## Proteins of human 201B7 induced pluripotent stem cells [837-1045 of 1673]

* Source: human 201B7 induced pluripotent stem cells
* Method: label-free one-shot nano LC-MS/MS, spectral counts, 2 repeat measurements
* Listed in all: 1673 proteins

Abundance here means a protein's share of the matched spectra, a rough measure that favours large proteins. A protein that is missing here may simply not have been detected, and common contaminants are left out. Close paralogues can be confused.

{"rank": 837, "gene": "TXNRD1", "protein name": "Thioredoxin reductase 1, cytoplasmic", "abundance (%)": 0.034, "seen in": "2/2"}
{"rank": 838, "gene": "IPO7", "protein name": "Importin-7", "abundance (%)": 0.034, "seen in": "2/2"}
{"rank": 839, "gene": "PTRH2", "protein name": "Peptidyl-tRNA hydrolase 2, mitochondrial", "abundance (%)": 0.034, "seen in": "2/2"}
{"rank": 840, "gene": "LETM1", "protein name": "Mitochondrial proton/calcium exchanger protein", "abundance (%)": 0.034, "seen in": "2/2"}
{"rank": 841, "gene": "RPL11", "protein name": "Large ribosomal subunit protein uL5", "abundance (%)": 0.033, "seen in": "1/2"}
{"rank": 842, "gene": "CRABP1", "protein name": "Cellular retinoic acid-binding protein 1", "abundance (%)": 0.033, "seen in": "1/2"}
{"rank": 843, "gene": "EIF4B", "protein name": "Eukaryotic translation initiation factor 4B", "abundance (%)": 0.033, "seen in": "1/2"}
{"rank": 844, "gene": "MAP7", "protein name": "Ensconsin", "abundance (%)": 0.033, "seen in": "1/2"}
{"rank": 845, "gene": "NUCKS1", "protein name": "Nuclear ubiquitous casein and cyclin-dependent kinase substrate 1", "abundance (%)": 0.033, "seen in": "1/2"}
{"rank": 846, "gene": "RPL13", "protein name": "Large ribosomal subunit protein eL13", "abundance (%)": 0.033, "seen in": "1/2"}
{"rank": 847, "gene": "MARCKSL1", "protein name": "MARCKS-related protein", "abundance (%)": 0.033, "seen in": "1/2"}
{"rank": 848, "gene": "TEX10", "protein name": "Testis-expressed protein 10", "abundance (%)": 0.032, "seen in": "2/2"}
{"rank": 849, "gene": "ATP5F1C", "protein name": "ATP synthase F(1) complex subunit gamma, mitochondrial", "abundance (%)": 0.032, "seen in": "2/2"}
{"rank": 850, "gene": "TXNL1", "protein name": "Thioredoxin-like protein 1", "abundance (%)": 0.032, "seen in": "2/2"}
{"rank": 851, "gene": "PSMD8", "protein name": "26S proteasome non-ATPase regulatory subunit 8", "abundance (%)": 0.032, "seen in": "2/2"}
{"rank": 852, "gene": "RANGAP1", "protein name": "Ran GTPase-activating protein 1", "abundance (%)": 0.032, "seen in": "2/2"}
{"rank": 853, "gene": "EIF5", "protein name": "Eukaryotic translation initiation factor 5", "abundance (%)": 0.032, "seen in": "2/2"}
{"rank": 854, "gene": "LIG3", "protein name": "DNA ligase 3", "abundance (%)": 0.032, "seen in": "2/2"}
{"rank": 855, "gene": "RDX", "protein name": "Radixin", "abundance (%)": 0.032, "seen in": "2/2"}
{"rank": 856, "gene": "RPS15A", "protein name": "Small ribosomal subunit protein uS8", "abundance (%)": 0.032, "seen in": "2/2"}
{"rank": 857, "gene": "WDR3", "protein name": "WD repeat-containing protein 3", "abundance (%)": 0.032, "seen in": "2/2"}
{"rank": 858, "gene": "FEN1", "protein name": "Flap endonuclease 1", "abundance (%)": 0.032, "seen in": "2/2"}
{"rank": 859, "gene": "SF3B6", "protein name": "Splicing factor 3B subunit 6", "abundance (%)": 0.032, "seen in": "2/2"}
{"rank": 860, "gene": "IK", "protein name": "Protein Red", "abundance (%)": 0.032, "seen in": "2/2"}
{"rank": 861, "gene": "CHAMP1", "protein name": "Chromosome alignment-maintaining phosphoprotein 1", "abundance (%)": 0.032, "seen in": "2/2"}
{"rank": 862, "gene": "SSBP1", "protein name": "Single-stranded DNA-binding protein, mitochondrial", "abundance (%)": 0.032, "seen in": "2/2"}
{"rank": 863, "gene": "EIF4H", "protein name": "Eukaryotic translation initiation factor 4H", "abundance (%)": 0.032, "seen in": "2/2"}
{"rank": 864, "gene": "GMFB", "protein name": "Glia maturation factor beta", "abundance (%)": 0.032, "seen in": "2/2"}
{"rank": 865, "gene": "XRN2", "protein name": "5'-3' exoribonuclease 2", "abundance (%)": 0.032, "seen in": "2/2"}
{"rank": 866, "gene": "NLN", "protein name": "Neurolysin, mitochondrial", "abundance (%)": 0.032, "seen in": "2/2"}
{"rank": 867, "gene": "MRPS27", "protein name": "Small ribosomal subunit protein mS27", "abundance (%)": 0.032, "seen in": "2/2"}
{"rank": 868, "gene": "SALL4", "protein name": "Sal-like protein 4", "abundance (%)": 0.032, "seen in": "2/2"}
{"rank": 869, "gene": "SRP72", "protein name": "Signal recognition particle subunit SRP72", "abundance (%)": 0.032, "seen in": "2/2"}
{"rank": 870, "gene": "XPO5", "protein name": "Exportin-5", "abundance (%)": 0.032, "seen in": "1/2"}
{"rank": 871, "gene": "POTEJ", "protein name": "POTE ankyrin domain family member J", "abundance (%)": 0.032, "seen in": "1/2"}
{"rank": 872, "gene": "PSME1", "protein name": "Proteasome activator complex subunit 1", "abundance (%)": 0.032, "seen in": "1/2"}
{"rank": 873, "gene": "ERP29", "protein name": "Endoplasmic reticulum resident protein 29", "abundance (%)": 0.032, "seen in": "1/2"}
{"rank": 874, "gene": "NDUFS1", "protein name": "NADH-ubiquinone oxidoreductase 75 kDa subunit, mitochondrial", "abundance (%)": 0.032, "seen in": "1/2"}
{"rank": 875, "gene": "LAS1L", "protein name": "Ribosomal biogenesis protein LAS1L", "abundance (%)": 0.032, "seen in": "1/2"}
{"rank": 876, "gene": "YTHDF2", "protein name": "YTH domain-containing family protein 2", "abundance (%)": 0.031, "seen in": "2/2"}
{"rank": 877, "gene": "YWHAB", "protein name": "14-3-3 protein beta/alpha", "abundance (%)": 0.031, "seen in": "2/2"}
{"rank": 878, "gene": "WDR43", "protein name": "WD repeat-containing protein 43", "abundance (%)": 0.031, "seen in": "2/2"}
{"rank": 879, "gene": "SRSF2", "protein name": "Serine/arginine-rich splicing factor 2", "abundance (%)": 0.031, "seen in": "2/2"}
{"rank": 880, "gene": "KLC1", "protein name": "Kinesin light chain 1", "abundance (%)": 0.031, "seen in": "2/2"}
{"rank": 881, "gene": "KNOP1", "protein name": "Lysine-rich nucleolar protein 1", "abundance (%)": 0.031, "seen in": "2/2"}
{"rank": 882, "gene": "PDCD10", "protein name": "Programmed cell death protein 10", "abundance (%)": 0.031, "seen in": "2/2"}
{"rank": 883, "gene": "CLINT1", "protein name": "Clathrin interactor 1", "abundance (%)": 0.031, "seen in": "2/2"}
{"rank": 884, "gene": "EIF3G", "protein name": "Eukaryotic translation initiation factor 3 subunit G", "abundance (%)": 0.031, "seen in": "2/2"}
{"rank": 885, "gene": "SMARCD1", "protein name": "SWI/SNF-related matrix-associated actin-dependent regulator of chromatin subfamily D member 1", "abundance (%)": 0.031, "seen in": "2/2"}
{"rank": 886, "gene": "SEC22B", "protein name": "Vesicle-trafficking protein SEC22b", "abundance (%)": 0.031, "seen in": "2/2"}
{"rank": 887, "gene": "LGALS1", "protein name": "Galectin-1", "abundance (%)": 0.031, "seen in": "2/2"}
{"rank": 888, "gene": "SNRPB", "protein name": "Small nuclear ribonucleoprotein-associated proteins B and B'", "abundance (%)": 0.031, "seen in": "2/2"}
{"rank": 889, "gene": "ASS1", "protein name": "Argininosuccinate synthase", "abundance (%)": 0.031, "seen in": "2/2"}
{"rank": 890, "gene": "DNAJB1", "protein name": "DnaJ homolog subfamily B member 1", "abundance (%)": 0.031, "seen in": "2/2"}
{"rank": 891, "gene": "SNW1", "protein name": "SNW domain-containing protein 1", "abundance (%)": 0.031, "seen in": "2/2"}
{"rank": 892, "gene": "WDR18", "protein name": "WD repeat-containing protein 18", "abundance (%)": 0.031, "seen in": "2/2"}
{"rank": 893, "gene": "RPS10", "protein name": "Small ribosomal subunit protein eS10", "abundance (%)": 0.03, "seen in": "2/2"}
{"rank": 894, "gene": "PAFAH1B2", "protein name": "Platelet-activating factor acetylhydrolase IB subunit alpha2", "abundance (%)": 0.03, "seen in": "2/2"}
{"rank": 895, "gene": "HPRT1", "protein name": "Hypoxanthine-guanine phosphoribosyltransferase", "abundance (%)": 0.03, "seen in": "2/2"}
{"rank": 896, "gene": "GTPBP1", "protein name": "GTP-binding protein 1", "abundance (%)": 0.03, "seen in": "2/2"}
{"rank": 897, "gene": "NT5DC1", "protein name": "5'-nucleotidase domain-containing protein 1", "abundance (%)": 0.03, "seen in": "2/2"}
{"rank": 898, "gene": "UBE2O", "protein name": "(E3-independent) E2 ubiquitin-conjugating enzyme", "abundance (%)": 0.03, "seen in": "2/2"}
{"rank": 899, "gene": "RPS16", "protein name": "Small ribosomal subunit protein uS9", "abundance (%)": 0.03, "seen in": "2/2"}
{"rank": 900, "gene": "USP7", "protein name": "Ubiquitin carboxyl-terminal hydrolase 7", "abundance (%)": 0.03, "seen in": "2/2"}
{"rank": 901, "gene": "PPT1", "protein name": "Palmitoyl-protein thioesterase 1", "abundance (%)": 0.03, "seen in": "2/2"}
{"rank": 902, "gene": "DRG1", "protein name": "Developmentally-regulated GTP-binding protein 1", "abundance (%)": 0.03, "seen in": "2/2"}
{"rank": 903, "gene": "MRE11", "protein name": "Double-strand break repair protein MRE11", "abundance (%)": 0.03, "seen in": "2/2"}
{"rank": 904, "gene": "NUP214", "protein name": "Nuclear pore complex protein Nup214", "abundance (%)": 0.03, "seen in": "2/2"}
{"rank": 905, "gene": "HSPB1", "protein name": "Heat shock protein beta-1", "abundance (%)": 0.03, "seen in": "2/2"}
{"rank": 906, "gene": "HARS1", "protein name": "Histidine--tRNA ligase, cytoplasmic", "abundance (%)": 0.03, "seen in": "2/2"}
{"rank": 907, "gene": "PPP2R2A", "protein name": "Serine/threonine-protein phosphatase 2A 55 kDa regulatory subunit B alpha isoform", "abundance (%)": 0.03, "seen in": "2/2"}
{"rank": 908, "gene": "DLGAP5", "protein name": "Disks large-associated protein 5", "abundance (%)": 0.029, "seen in": "2/2"}
{"rank": 909, "gene": "CUL3", "protein name": "Cullin-3", "abundance (%)": 0.029, "seen in": "2/2"}
{"rank": 910, "gene": "RALY", "protein name": "RNA-binding protein Raly", "abundance (%)": 0.029, "seen in": "2/2"}
{"rank": 911, "gene": "FUBP3", "protein name": "Far upstream element-binding protein 3", "abundance (%)": 0.029, "seen in": "2/2"}
{"rank": 912, "gene": "UTP14A", "protein name": "U3 small nucleolar RNA-associated protein 14 homolog A", "abundance (%)": 0.029, "seen in": "2/2"}
{"rank": 913, "gene": "RBM17", "protein name": "Splicing factor 45", "abundance (%)": 0.029, "seen in": "2/2"}
{"rank": 914, "gene": "F11R", "protein name": "Junctional adhesion molecule A", "abundance (%)": 0.029, "seen in": "2/2"}
{"rank": 915, "gene": "AGO2", "protein name": "Protein argonaute-2", "abundance (%)": 0.029, "seen in": "2/2"}
{"rank": 916, "gene": "SPCS2", "protein name": "Signal peptidase complex subunit 2", "abundance (%)": 0.029, "seen in": "2/2"}
{"rank": 917, "gene": "TMED2", "protein name": "Transmembrane emp24 domain-containing protein 2", "abundance (%)": 0.029, "seen in": "2/2"}
{"rank": 918, "gene": "TCEA1", "protein name": "Transcription elongation factor A protein 1", "abundance (%)": 0.029, "seen in": "2/2"}
{"rank": 919, "gene": "MAN2A1", "protein name": "Alpha-mannosidase 2", "abundance (%)": 0.029, "seen in": "2/2"}
{"rank": 920, "gene": "MYO6", "protein name": "Unconventional myosin-VI", "abundance (%)": 0.029, "seen in": "2/2"}
{"rank": 921, "gene": "HM13", "protein name": "Signal peptide peptidase", "abundance (%)": 0.029, "seen in": "2/2"}
{"rank": 922, "gene": "SNX2", "protein name": "Sorting nexin-2", "abundance (%)": 0.029, "seen in": "2/2"}
{"rank": 923, "gene": "DDX52", "protein name": "Probable ATP-dependent RNA helicase DDX52", "abundance (%)": 0.029, "seen in": "2/2"}
{"rank": 924, "gene": "G6PD", "protein name": "Glucose-6-phosphate 1-dehydrogenase", "abundance (%)": 0.029, "seen in": "2/2"}
{"rank": 925, "gene": "RAB14", "protein name": "Ras-related protein Rab-14", "abundance (%)": 0.029, "seen in": "1/2"}
{"rank": 926, "gene": "ARF3", "protein name": "ADP-ribosylation factor 3", "abundance (%)": 0.029, "seen in": "1/2"}
{"rank": 927, "gene": "PDXDC1", "protein name": "Pyridoxal-dependent decarboxylase domain-containing protein 1", "abundance (%)": 0.029, "seen in": "1/2"}
{"rank": 928, "gene": "CACYBP", "protein name": "Calcyclin-binding protein", "abundance (%)": 0.029, "seen in": "1/2"}
{"rank": 929, "gene": "CSNK2A1", "protein name": "Casein kinase II subunit alpha", "abundance (%)": 0.029, "seen in": "1/2"}
{"rank": 930, "gene": "ACTR1A", "protein name": "Alpha-centractin", "abundance (%)": 0.029, "seen in": "1/2"}
{"rank": 931, "gene": "BLMH", "protein name": "Bleomycin hydrolase", "abundance (%)": 0.029, "seen in": "1/2"}
{"rank": 932, "gene": "NSDHL", "protein name": "Sterol-4-alpha-carboxylate 3-dehydrogenase, decarboxylating", "abundance (%)": 0.029, "seen in": "1/2"}
{"rank": 933, "gene": "SYMPK", "protein name": "Symplekin", "abundance (%)": 0.029, "seen in": "1/2"}
{"rank": 934, "gene": "GOT1", "protein name": "Aspartate aminotransferase, cytoplasmic", "abundance (%)": 0.029, "seen in": "1/2"}
{"rank": 935, "gene": "PTPA", "protein name": "Serine/threonine-protein phosphatase 2A activator", "abundance (%)": 0.029, "seen in": "1/2"}
{"rank": 936, "gene": "PCK2", "protein name": "Phosphoenolpyruvate carboxykinase [GTP], mitochondrial", "abundance (%)": 0.029, "seen in": "1/2"}
{"rank": 937, "gene": "GLO1", "protein name": "Lactoylglutathione lyase", "abundance (%)": 0.029, "seen in": "1/2"}
{"rank": 938, "gene": "APRT", "protein name": "Adenine phosphoribosyltransferase", "abundance (%)": 0.029, "seen in": "1/2"}
{"rank": 939, "gene": "HTATSF1", "protein name": "17S U2 SnRNP complex component HTATSF1", "abundance (%)": 0.028, "seen in": "2/2"}
{"rank": 940, "gene": "CSRP2", "protein name": "Cysteine and glycine-rich protein 2", "abundance (%)": 0.028, "seen in": "2/2"}
{"rank": 941, "gene": "BAX", "protein name": "Apoptosis regulator BAX", "abundance (%)": 0.028, "seen in": "2/2"}
{"rank": 942, "gene": "U2AF1", "protein name": "Splicing factor U2AF 35 kDa subunit", "abundance (%)": 0.028, "seen in": "2/2"}
{"rank": 943, "gene": "SEC61A1", "protein name": "Protein transport protein Sec61 subunit alpha isoform 1", "abundance (%)": 0.028, "seen in": "2/2"}
{"rank": 944, "gene": "EMD", "protein name": "Emerin", "abundance (%)": 0.028, "seen in": "2/2"}
{"rank": 945, "gene": "BSG", "protein name": "Basigin", "abundance (%)": 0.028, "seen in": "2/2"}
{"rank": 946, "gene": "PSMB7", "protein name": "Proteasome subunit beta type-7", "abundance (%)": 0.028, "seen in": "2/2"}
{"rank": 947, "gene": "PPP1R12A", "protein name": "Protein phosphatase 1 regulatory subunit 12A", "abundance (%)": 0.028, "seen in": "2/2"}
{"rank": 948, "gene": "DAZAP1", "protein name": "DAZ-associated protein 1", "abundance (%)": 0.028, "seen in": "2/2"}
{"rank": 949, "gene": "SMCHD1", "protein name": "Structural maintenance of chromosomes flexible hinge domain-containing protein 1", "abundance (%)": 0.027, "seen in": "2/2"}
{"rank": 950, "gene": "WDR36", "protein name": "WD repeat-containing protein 36", "abundance (%)": 0.027, "seen in": "2/2"}
{"rank": 951, "gene": "DNAJA1", "protein name": "DnaJ homolog subfamily A member 1", "abundance (%)": 0.027, "seen in": "2/2"}
{"rank": 952, "gene": "SSR4", "protein name": "Translocon-associated protein subunit delta", "abundance (%)": 0.027, "seen in": "2/2"}
{"rank": 953, "gene": "AK2", "protein name": "Adenylate kinase 2, mitochondrial", "abundance (%)": 0.027, "seen in": "2/2"}
{"rank": 954, "gene": "POR", "protein name": "NADPH--cytochrome P450 reductase", "abundance (%)": 0.027, "seen in": "2/2"}
{"rank": 955, "gene": "MYL6", "protein name": "Myosin light polypeptide 6", "abundance (%)": 0.027, "seen in": "2/2"}
{"rank": 956, "gene": "DNAJC10", "protein name": "DnaJ homolog subfamily C member 10", "abundance (%)": 0.027, "seen in": "2/2"}
{"rank": 957, "gene": "ALPL", "protein name": "Alkaline phosphatase, tissue-nonspecific isozyme", "abundance (%)": 0.027, "seen in": "2/2"}
{"rank": 958, "gene": "POLA1", "protein name": "DNA polymerase alpha catalytic subunit", "abundance (%)": 0.027, "seen in": "2/2"}
{"rank": 959, "gene": "CPSF6", "protein name": "Cleavage and polyadenylation specificity factor subunit 6", "abundance (%)": 0.027, "seen in": "2/2"}
{"rank": 960, "gene": "BRIX1", "protein name": "Ribosome biogenesis protein BRX1 homolog", "abundance (%)": 0.027, "seen in": "2/2"}
{"rank": 961, "gene": "SEC63", "protein name": "Translocation protein SEC63 homolog", "abundance (%)": 0.027, "seen in": "2/2"}
{"rank": 962, "gene": "LRRC40", "protein name": "Leucine-rich repeat-containing protein 40", "abundance (%)": 0.027, "seen in": "2/2"}
{"rank": 963, "gene": "DDX47", "protein name": "Probable ATP-dependent RNA helicase DDX47", "abundance (%)": 0.027, "seen in": "2/2"}
{"rank": 964, "gene": "PFKP", "protein name": "ATP-dependent 6-phosphofructokinase, platelet type", "abundance (%)": 0.027, "seen in": "2/2"}
{"rank": 965, "gene": "PPID", "protein name": "Peptidyl-prolyl cis-trans isomerase D", "abundance (%)": 0.027, "seen in": "2/2"}
{"rank": 966, "gene": "UQCRH", "protein name": "Cytochrome b-c1 complex subunit 6, mitochondrial", "abundance (%)": 0.027, "seen in": "2/2"}
{"rank": 967, "gene": "AFDN", "protein name": "Afadin", "abundance (%)": 0.027, "seen in": "2/2"}
{"rank": 968, "gene": "BMS1", "protein name": "Ribosome biogenesis protein BMS1 homolog", "abundance (%)": 0.027, "seen in": "2/2"}
{"rank": 969, "gene": "UBR5", "protein name": "E3 ubiquitin-protein ligase UBR5", "abundance (%)": 0.027, "seen in": "2/2"}
{"rank": 970, "gene": "ZMYM2", "protein name": "Zinc finger MYM-type protein 2", "abundance (%)": 0.027, "seen in": "2/2"}
{"rank": 971, "gene": "ATXN10", "protein name": "Ataxin-10", "abundance (%)": 0.027, "seen in": "2/2"}
{"rank": 972, "gene": "LYAR", "protein name": "Cell growth-regulating nucleolar protein", "abundance (%)": 0.027, "seen in": "2/2"}
{"rank": 973, "gene": "SAFB", "protein name": "Scaffold attachment factor B1", "abundance (%)": 0.027, "seen in": "2/2"}
{"rank": 974, "gene": "PTBP2", "protein name": "Polypyrimidine tract-binding protein 2", "abundance (%)": 0.027, "seen in": "2/2"}
{"rank": 975, "gene": "ATP5PD", "protein name": "ATP synthase peripheral stalk subunit d, mitochondrial", "abundance (%)": 0.027, "seen in": "2/2"}
{"rank": 976, "gene": "MRTO4", "protein name": "mRNA turnover protein 4 homolog", "abundance (%)": 0.026, "seen in": "2/2"}
{"rank": 977, "gene": "MAGED2", "protein name": "Melanoma-associated antigen D2", "abundance (%)": 0.026, "seen in": "2/2"}
{"rank": 978, "gene": "EXOSC10", "protein name": "Exosome complex component 10", "abundance (%)": 0.026, "seen in": "2/2"}
{"rank": 979, "gene": "GNAI3", "protein name": "Guanine nucleotide-binding protein G(i) subunit alpha-3", "abundance (%)": 0.026, "seen in": "2/2"}
{"rank": 980, "gene": "FDXR", "protein name": "NADPH:adrenodoxin oxidoreductase, mitochondrial", "abundance (%)": 0.026, "seen in": "2/2"}
{"rank": 981, "gene": "FLNC", "protein name": "Filamin-C", "abundance (%)": 0.026, "seen in": "2/2"}
{"rank": 982, "gene": "PFKM", "protein name": "ATP-dependent 6-phosphofructokinase, muscle type", "abundance (%)": 0.026, "seen in": "2/2"}
{"rank": 983, "gene": "DENR", "protein name": "Density-regulated protein", "abundance (%)": 0.026, "seen in": "2/2"}
{"rank": 984, "gene": "PABPC4", "protein name": "Polyadenylate-binding protein 4", "abundance (%)": 0.026, "seen in": "2/2"}
{"rank": 985, "gene": "FLOT1", "protein name": "Flotillin-1", "abundance (%)": 0.026, "seen in": "2/2"}
{"rank": 986, "gene": "GTF2F1", "protein name": "General transcription factor IIF subunit 1", "abundance (%)": 0.026, "seen in": "2/2"}
{"rank": 987, "gene": "LYPLA2", "protein name": "Acyl-protein thioesterase 2", "abundance (%)": 0.026, "seen in": "2/2"}
{"rank": 988, "gene": "SFXN1", "protein name": "Sideroflexin-1", "abundance (%)": 0.026, "seen in": "2/2"}
{"rank": 989, "gene": "SRP54", "protein name": "Signal recognition particle subunit SRP54", "abundance (%)": 0.026, "seen in": "2/2"}
{"rank": 990, "gene": "CIRBP", "protein name": "Cold-inducible RNA-binding protein", "abundance (%)": 0.026, "seen in": "2/2"}
{"rank": 991, "gene": "ZC3H15", "protein name": "Zinc finger CCCH domain-containing protein 15", "abundance (%)": 0.026, "seen in": "2/2"}
{"rank": 992, "gene": "POLDIP3", "protein name": "Polymerase delta-interacting protein 3", "abundance (%)": 0.026, "seen in": "2/2"}
{"rank": 993, "gene": "RAI14", "protein name": "Ankycorbin", "abundance (%)": 0.026, "seen in": "2/2"}
{"rank": 994, "gene": "SUCLA2", "protein name": "Succinate--CoA ligase [ADP-forming] subunit beta, mitochondrial", "abundance (%)": 0.026, "seen in": "2/2"}
{"rank": 995, "gene": "HADHB", "protein name": "Trifunctional enzyme subunit beta, mitochondrial", "abundance (%)": 0.026, "seen in": "2/2"}
{"rank": 996, "gene": "RBM28", "protein name": "RNA-binding protein 28", "abundance (%)": 0.026, "seen in": "2/2"}
{"rank": 997, "gene": "AP2M1", "protein name": "AP-2 complex subunit mu", "abundance (%)": 0.026, "seen in": "2/2"}
{"rank": 998, "gene": "SEC31A", "protein name": "Protein transport protein Sec31A", "abundance (%)": 0.026, "seen in": "2/2"}
{"rank": 999, "gene": "DHCR7", "protein name": "7-dehydrocholesterol reductase", "abundance (%)": 0.026, "seen in": "2/2"}
{"rank": 1000, "gene": "NUP50", "protein name": "Nuclear pore complex protein Nup50", "abundance (%)": 0.026, "seen in": "2/2"}
{"rank": 1001, "gene": "CAPG", "protein name": "Macrophage-capping protein", "abundance (%)": 0.026, "seen in": "2/2"}
{"rank": 1002, "gene": "SNX6", "protein name": "Sorting nexin-6", "abundance (%)": 0.026, "seen in": "2/2"}
{"rank": 1003, "gene": "FXR1", "protein name": "RNA-binding protein FXR1", "abundance (%)": 0.026, "seen in": "2/2"}
{"rank": 1004, "gene": "COX4I1", "protein name": "Cytochrome c oxidase subunit 4 isoform 1, mitochondrial", "abundance (%)": 0.026, "seen in": "2/2"}
{"rank": 1005, "gene": "CARHSP1", "protein name": "Calcium-regulated heat-stable protein 1", "abundance (%)": 0.026, "seen in": "2/2"}
{"rank": 1006, "gene": "SOD2", "protein name": "Superoxide dismutase [Mn], mitochondrial", "abundance (%)": 0.026, "seen in": "2/2"}
{"rank": 1007, "gene": "CTPS1", "protein name": "CTP synthase 1", "abundance (%)": 0.026, "seen in": "2/2"}
{"rank": 1008, "gene": "COX5A", "protein name": "Cytochrome c oxidase subunit 5A, mitochondrial", "abundance (%)": 0.026, "seen in": "2/2"}
{"rank": 1009, "gene": "CAPN1", "protein name": "Calpain-1 catalytic subunit", "abundance (%)": 0.025, "seen in": "1/2"}
{"rank": 1010, "gene": "HNRNPDL", "protein name": "Heterogeneous nuclear ribonucleoprotein D-like", "abundance (%)": 0.025, "seen in": "1/2"}
{"rank": 1011, "gene": "TOMM40", "protein name": "Mitochondrial import receptor subunit TOM40 homolog", "abundance (%)": 0.025, "seen in": "1/2"}
{"rank": 1012, "gene": "ADD1", "protein name": "Alpha-adducin", "abundance (%)": 0.025, "seen in": "1/2"}
{"rank": 1013, "gene": "PSME3", "protein name": "Proteasome activator complex subunit 3", "abundance (%)": 0.025, "seen in": "1/2"}
{"rank": 1014, "gene": "TUBA1A", "protein name": "Tubulin alpha-1A chain", "abundance (%)": 0.025, "seen in": "1/2"}
{"rank": 1015, "gene": "PPP1R8", "protein name": "Nuclear inhibitor of protein phosphatase 1", "abundance (%)": 0.025, "seen in": "1/2"}
{"rank": 1016, "gene": "CHERP", "protein name": "Calcium homeostasis endoplasmic reticulum protein", "abundance (%)": 0.025, "seen in": "1/2"}
{"rank": 1017, "gene": "FAM98A", "protein name": "Protein FAM98A", "abundance (%)": 0.025, "seen in": "1/2"}
{"rank": 1018, "gene": "ARPC1A", "protein name": "Actin-related protein 2/3 complex subunit 1A", "abundance (%)": 0.025, "seen in": "1/2"}
{"rank": 1019, "gene": "PSAT1", "protein name": "Phosphoserine aminotransferase", "abundance (%)": 0.025, "seen in": "1/2"}
{"rank": 1020, "gene": "RPRD1A", "protein name": "Regulation of nuclear pre-mRNA domain-containing protein 1A", "abundance (%)": 0.025, "seen in": "1/2"}
{"rank": 1021, "gene": "RTRAF", "protein name": "RNA transcription, translation and transport factor protein", "abundance (%)": 0.025, "seen in": "1/2"}
{"rank": 1022, "gene": "GET3", "protein name": "ATPase GET3", "abundance (%)": 0.025, "seen in": "1/2"}
{"rank": 1023, "gene": "NUTF2", "protein name": "Nuclear transport factor 2", "abundance (%)": 0.025, "seen in": "1/2"}
{"rank": 1024, "gene": "ALDOC", "protein name": "Fructose-bisphosphate aldolase C", "abundance (%)": 0.025, "seen in": "1/2"}
{"rank": 1025, "gene": "DLD", "protein name": "Dihydrolipoyl dehydrogenase, mitochondrial", "abundance (%)": 0.025, "seen in": "1/2"}
{"rank": 1026, "gene": "RPS24", "protein name": "Small ribosomal subunit protein eS24", "abundance (%)": 0.025, "seen in": "1/2"}
{"rank": 1027, "gene": "ARL3", "protein name": "ADP-ribosylation factor-like protein 3", "abundance (%)": 0.025, "seen in": "1/2"}
{"rank": 1028, "gene": "DCTN2", "protein name": "Dynactin subunit 2", "abundance (%)": 0.025, "seen in": "1/2"}
{"rank": 1029, "gene": "VDAC3", "protein name": "Non-selective voltage-gated ion channel VDAC3", "abundance (%)": 0.025, "seen in": "1/2"}
{"rank": 1030, "gene": "RPS13", "protein name": "Small ribosomal subunit protein uS15", "abundance (%)": 0.025, "seen in": "1/2"}
{"rank": 1031, "gene": "KPNA6", "protein name": "Importin subunit alpha-7", "abundance (%)": 0.025, "seen in": "1/2"}
{"rank": 1032, "gene": "EXOC4", "protein name": "Exocyst complex component 4", "abundance (%)": 0.025, "seen in": "1/2"}
{"rank": 1033, "gene": "PSMB6", "protein name": "Proteasome subunit beta type-6", "abundance (%)": 0.025, "seen in": "1/2"}
{"rank": 1034, "gene": "PHF6", "protein name": "PHD finger protein 6", "abundance (%)": 0.025, "seen in": "1/2"}
{"rank": 1035, "gene": "RAC1", "protein name": "Ras-related C3 botulinum toxin substrate 1", "abundance (%)": 0.025, "seen in": "1/2"}
{"rank": 1036, "gene": "YBX3", "protein name": "Y-box-binding protein 3", "abundance (%)": 0.025, "seen in": "1/2"}
{"rank": 1037, "gene": "BOD1L1", "protein name": "Biorientation of chromosomes in cell division protein 1-like 1", "abundance (%)": 0.025, "seen in": "1/2"}
{"rank": 1038, "gene": "GATAD2A", "protein name": "Transcriptional repressor p66-alpha", "abundance (%)": 0.025, "seen in": "1/2"}
{"rank": 1039, "gene": "PRKAR2A", "protein name": "cAMP-dependent protein kinase type II-alpha regulatory subunit", "abundance (%)": 0.025, "seen in": "1/2"}
{"rank": 1040, "gene": "PGAM5", "protein name": "Serine/threonine-protein phosphatase PGAM5, mitochondrial", "abundance (%)": 0.025, "seen in": "1/2"}
{"rank": 1041, "gene": "FHL1", "protein name": "Four and a half LIM domains protein 1", "abundance (%)": 0.025, "seen in": "1/2"}
{"rank": 1042, "gene": "CLTA", "protein name": "Clathrin light chain A", "abundance (%)": 0.025, "seen in": "1/2"}
{"rank": 1043, "gene": "IST1", "protein name": "IST1 homolog", "abundance (%)": 0.025, "seen in": "1/2"}
{"rank": 1044, "gene": "CWC15", "protein name": "Spliceosome-associated protein CWC15 homolog", "abundance (%)": 0.025, "seen in": "1/2"}
{"rank": 1045, "gene": "ZYX", "protein name": "Zyxin", "abundance (%)": 0.025, "seen in": "1/2"}